# GCDH Glutaryl-CoA dehydrogenase, mitochondrial in Sus scrofa

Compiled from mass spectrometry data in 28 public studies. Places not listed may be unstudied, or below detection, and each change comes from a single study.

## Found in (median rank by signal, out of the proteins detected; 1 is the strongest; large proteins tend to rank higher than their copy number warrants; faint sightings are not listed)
• kidney; no. 310 of 3300 (1 study)
• liver; no. 500 of 3700 (2 studies, 240 to 760)
• right ventricle; no. 620 of 5000 (1 study)
• left ventricle; no. 660 of 5000 (1 study)
• glomerulus; no. 430 of 1400 (1 study)
• heart; no. 580 of 2400 (1 study)
• pituitary gland; no. 980 of 6400 (1 study)
• left atrium; no. 900 of 5200 (1 study)
• right atrium; no. 940 of 5200 (1 study)
• heart; no. 490 of 1400 (1 study)
• pancreas; no. 1100 of 6500 (2 studies, 540 to 1600)
• fermented sausage (Sus scrofa with Lactococcus lactis); no. 700 of 1900 (1 study)
• heart left ventricle; no. 820 of 2400 (2 studies, 640 to 1000)
• oocytes; no. 820 of 1700 (1 study)
• longissimus dorsi muscle; no. 1400 of 5100 (1 study)
• anterior pituitary cells; no. 1600 of 6400 (1 study)
• skeletal muscle; no. 1200 of 3000 (1 study)
• pancreatic ductal organoids; no. 2300 of 8300 (1 study)
• granulosa cells; no. 1600 of 3700 (2 studies, 1200 to 1900)
• peripheral blood mononuclear cells; no. 1500 of 2800 (1 study)
• cerebral cortex; no. 2000 of 4600 (1 study)
• caudate nucleus; no. 2200 of 5100 (1 study)
• breast; no. 1500 of 2200 (1 study)
• lung; no. 2400 of 4600 (1 study)
• duodenum; no. 2400 of 3500 (1 study)
• endometrium; no. 3200 of 5100 (1 study)

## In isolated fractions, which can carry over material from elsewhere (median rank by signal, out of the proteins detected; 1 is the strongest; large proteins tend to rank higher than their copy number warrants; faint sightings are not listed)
• liver, microsomes; no. 220 of 1600 (1 study)
• liver, cytosol; no. 270 of 1300 (1 study)

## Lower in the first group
• skeletal muscle (tibialis cranialis) of 3.5-month-old pigs; Duchenne muscular dystrophy model (DMD exon 52 deletion) vs wild type: 2.6x (n=3)

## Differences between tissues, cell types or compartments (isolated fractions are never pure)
• gastrointestinal mucus of adult pig; jejunum vs proximal colon: 1.7x higher (n=3)